## FGFBP1, Fibroblast growth factor-binding protein 1, Homo sapiens

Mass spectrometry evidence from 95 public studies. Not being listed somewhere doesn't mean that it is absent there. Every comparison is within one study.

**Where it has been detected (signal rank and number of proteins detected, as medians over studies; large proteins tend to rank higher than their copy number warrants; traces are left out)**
- HPDE cells [no. 390 of 2500 (1 study)]
- CuFi-5 cells [no. 470 of 3700 (1 study)]
- esophagus [no. 460 of 3400 (3 studies, 370 to 1700)]
- bronchial epithelial cells [no. 490 of 3700 (3 studies, 240 to 1500)]
- alveolar type 2 epithelial cells [no. 440 of 2600 (1 study)]
- breast milk [no. 160 of 270 (2 studies, 22 to 290)]
- HBEC3-KT cells [no. 700 of 4600 (1 study)]
- N/TERT-1 keratinocytes [no. 870 of 6900 (1 study)]
- intracellular in epithelial cells (Pseudomonas aeruginosa with Homo sapiens) [no. 880 of 4200 (1 study)]
- prostate cancer cells [no. 1000 of 4500 (2 studies, 850 to 1200)]
- epidermal keratinocytes [no. 740 of 2100 (2 studies, 500 to 970)]
- epidermis of skin equivalent [no. 1000 of 3700 (1 study)]
- SCC13 cells [no. 1300 of 4400 (1 study)]
- LS174T cells [no. 1600 of 6000 (1 study)]
- HaCaT cells [no. 1400 of 4100 (6 studies, 390 to 5400)]
- bronchial epithelial cells (Homo sapiens with Severe acute respiratory syndrome coronavirus 2) [no. 1600 of 5400 (1 study)]
- urothelial cells [no. 2000 of 7500 (1 study)]
- keratinocytes [no. 1500 of 4100 (4 studies, 640 to 1800)]
- Hs 766T cells [no. 1200 of 2400 (2 studies, 950 to 1400)]
- urothelial cells (Homo sapiens with BK polyomavirus) [no. 2100 of 7500 (1 study)]
- bronchial epithelial cells (Homo sapiens with Severe acute respiratory syndrome-related coronavirus) [no. 2000 of 5400 (1 study)]
- stratum corneum [no. 1600 of 3500 (1 study)]
- colon organoids [no. 2300 of 7500 (1 study)]
- tumor interstitial fluid [no. 1300 of 2200 (1 study)]
- KYSE-270 cells [no. 2600 of 8300 (1 study)]
- intestinal epithelial cell monolayers [no. 2200 of 5500 (1 study)]
- skin [no. 2200 of 5300 (2 studies, 1900 to 2600)]
- skin organoid epidermis [no. 2600 of 7100 (1 study)]
- SCC-25 cells [no. 1800 of 3300 (1 study)]
- MCF10A cells [no. 2600 of 6900 (4 studies, 860 to 3900)]
- BxPC-3 cells [no. 1900 of 3400 (2 studies)]
- HPAC cells [no. 2100 of 4300 (2 studies, 630 to 3700)]
- HaCaT cells (Homo sapiens with Human alphaherpesvirus 1) [no. 2500 of 5800 (1 study)]
- HGEK-16 gingival keratinocytes (Homo sapiens with Aggregatibacter aphrophilus with Aggregatibacter actinomycetemcomitans) [no. 1900 of 3300 (1 study)]
- OKF6/TERT1 cells [no. 2200 of 4100 (1 study)]
- HGEK-16 gingival keratinocytes [no. 2000 of 3100 (1 study)]
- oral squamous cell carcinoma [no. 2500 of 4600 (1 study)]
- head and neck squamous cell carcinoma tumor [no. 3800 of 9200 (1 study)]
- metastatic pancreatic ductal adenocarcinoma tumor [no. 3500 of 7000 (1 study)]
- A431 cells [no. 3300 of 6200 (2 studies, 2900 to 3700)]
- colorectal cancer organoids [no. 3300 of 6400 (1 study)]
- intestinal organoid monolayers (Homo sapiens with microbial community) [no. 3500 of 6300 (1 study)]
- N/TERT keratinocytes [no. 3100 of 4700 (1 study)]
- SW1990 cells [no. 3900 of 7000 (1 study)]
- MDA-MB-468 cells [no. 4200 of 7400 (2 studies, 1800 to 6600)]
- organotypic epidermis [no. 4100 of 6700 (1 study)]
- NCI-H660 cells [no. 5500 of 9500 (1 study)]
- PC-3 cells [no. 5400 of 9000 (1 study)]
- LS1034 cells [no. 5400 of 7900 (1 study)]
- LS180 cells [no. 7400 of 11000 (1 study)]

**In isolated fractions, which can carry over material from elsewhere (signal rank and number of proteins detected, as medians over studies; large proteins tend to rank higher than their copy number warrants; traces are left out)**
- SK-OV-3 cells, extracellular vesicles [no. 26 of 1200 (1 study)]
- HBEC34-KT cells, culture medium [no. 52 of 1400 (1 study)]
- RL95-2 cells, extracellular vesicles [no. 69 of 1400 (1 study)]
- intestinal organoids, culture medium [no. 23 of 92 (1 study)]
- MDA-MB-468 cells, culture medium [no. 120 of 2400 (1 study)]
- HPDE6-C7 cells, cell-derived extracellular matrix [no. 60 of 570 (1 study)]
- colorectal cancer organoids, culture medium [no. 160 of 3700 (1 study)]
- A431 cells, culture medium [no. 110 of 1100 (1 study)]
- HaCaT cells, cell surface [no. 120 of 1100 (1 study)]
- HaCaT cells, culture medium [no. 130 of 1200 (2 studies, 100 to 150)]
- BxPC-3 cells, culture medium [no. 190 of 2600 (1 study)]
- keratinocytes, culture medium [no. 160 of 1600 (1 study)]
- T24 cells, extracellular matrix [no. 140 of 880 (1 study)]
- BxPC-3 cells, extracellular vesicles (Homo sapiens with Rattus norvegicus) [no. 210 of 960 (1 study)]
- LoVo cells, extracellular vesicles [no. 320 of 2000 (1 study)]
- OE21 cells, culture medium [no. 260 of 1200 (1 study)]
- N/TERT keratinocytes, culture medium [no. 210 of 740 (1 study)]
- HNSCC cell lines, culture medium [no. 460 of 3000 (1 study)]
- N/TERT keratinocytes, cell surface [no. 480 of 2800 (1 study)]
- HPDE cells, culture medium [no. 420 of 2000 (1 study)]
- MDA-MB-231 cells, extracellular vesicles [no. 460 of 2100 (1 study)]
- nasal epithelial cells, mucus [no. 650 of 4000 (1 study)]
- bronchial epithelial cells, mucus [no. 700 of 4000 (1 study)]
- LS1034 cells, culture medium [no. 1700 of 5700 (1 study)]

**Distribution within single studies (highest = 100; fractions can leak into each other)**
- upper aerodigestive tract cancer cell lines 100, esophagus cancer cell lines 31, pancreas cancer cell lines 20, urinary tract cancer cells 12, down to lung cancer cell lines 7
- HCC1937 cells 100, HCC1954 cells 47, HCC70 cells 34, BT-549 cells 27, down to SK-BR-3 cells 11
- KYSE-270 cells 100
- NCI-H1975 cells culture medium 100, NCI-H1437 cells culture medium 52

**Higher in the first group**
- gefitinib (48 h) vs untreated, both with BCL6 siRNA — human A431 epidermoid carcinoma cells — 1.3x (n=3)
- term vs second trimester gestation — extracellular vesicles isolated from human amniotic fluid — 2.5x (n=6)
- DZNep vs vehicle, SARS-CoV infected — primary normal human bronchial epithelial cells (NHBE) grown in culture — 1.6x (n=6)
- V8 protease (24 h) vs vehicle control — culture medium of human HaCaT keratinocytes — 2x (n=5)
- lesional vs non-lesional skin of psoriasis patients — laser-microdissected inner epidermis (excluding stratum corneum) of human skin biopsies — 1.8x (n=8)
- lesional psoriasis skin vs healthy control skin — laser-microdissected inner epidermis (excluding stratum corneum) of human skin biopsies — 2.5x (n=8)
- squamous cell carcinoma vs adenocarcinoma — early-stage non-small cell lung cancer tumours — 2.2x (n=32)
- HPV8-E7 wild type vs empty vector — culture supernatant of human N/TERT keratinocytes grown on fibronectin — 2.5x (n=6)
- 500 nM brequinar (7 days) vs DMSO — human PaTu-8902 pancreatic cancer cells — 1.5x (n=3)
- compound T (48 h) vs DMSO — human PC3 cells — 3x (n=3)
- hypoxia vs normoxia, both at pH 6.4 — human SW1222 colorectal cancer cells — 3x (n=3)
- acidic pH 6.4 vs pH 7.4, both in hypoxia — human SW1222 colorectal cancer cells — 2.5x (n=3)

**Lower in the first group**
- TGF-β1 (2 ng/ml, days 7-13) vs untreated, both at day 13 — primary human alveolar type 2 epithelial cells cultured in decellularized human lung slices (newly synthesized proteins) — 4.2x (n=4)
- SARS-CoV infection vs mock, both vehicle-treated — primary normal human bronchial epithelial cells (NHBE) grown in culture — 1.8x (n=6)
- ancestral SARS-CoV-2 (3 days) vs UV-inactivated ancestral virus — human Calu-3 lung adenocarcinoma cells — 1.4x (n=3)
- ancestral SARS-CoV-2 (3 days) vs not infected — human Calu-3 lung adenocarcinoma cells — 1.4x (n=3)
- alpha variant SARS-CoV-2 (3 days) vs not infected — human Calu-3 lung adenocarcinoma cells — 1.5x (n=3)
- covalent PIN1 inhibitor CL41 vs DMSO — cultured human cells — 1.6x (n=2)
- covalent PIN1 inhibitor CL71 vs DMSO — cultured human cells — 1.4x (n=2)
- Q-VD-OPh vs DMSO vehicle — normal human epidermal keratinocytes cultured from neonatal foreskin — 1.8x (n=3)
- IFN-γ (24 h) vs no IFN-γ, both with negative control siRNA — human NCI-H1944 lung adenocarcinoma cells — 2.4x (n=3)
- IFN-γ (48 h) vs no IFN-γ, both with negative control siRNA — human NCI-H1944 lung adenocarcinoma cells — 2.6x (n=3)
- IFN-γ (24 h) vs no IFN-γ, both with PTP4A1 siRNA — human NCI-H1944 lung adenocarcinoma cells — 2.1x (n=3)
- IFN-γ (48 h) vs no IFN-γ, both with PTP4A1 siRNA — human NCI-H1944 lung adenocarcinoma cells — 2.4x (n=3)

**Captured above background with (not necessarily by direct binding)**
- nanoparticle set A enrichment vs no nanoparticles — human cerebrospinal fluid peptides in the flow-through of mixed-mode anion exchange glycopeptide enrichment — quantified only in Nanoparticle A (n=2)
- StcE E447D pull-down vs unenriched lysate — StcE E447D mucin pull-downs from human OVCAR-3 ovarian cancer cell lysate vs human OVCAR-3 ovarian cancer cell lysate — 32x (n=3)

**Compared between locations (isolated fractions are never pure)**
- cultured fibroblasts vs cultured keratinocytes — Homo sapiens — quantified only in keratinocytes (n=5)

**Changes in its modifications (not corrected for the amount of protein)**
- S80 phosphorylation (Q14512): LB-100 (4 µM, 12 h) vs untreated — human SW-480 colorectal adenocarcinoma cells — quantified only in untreated (n=4)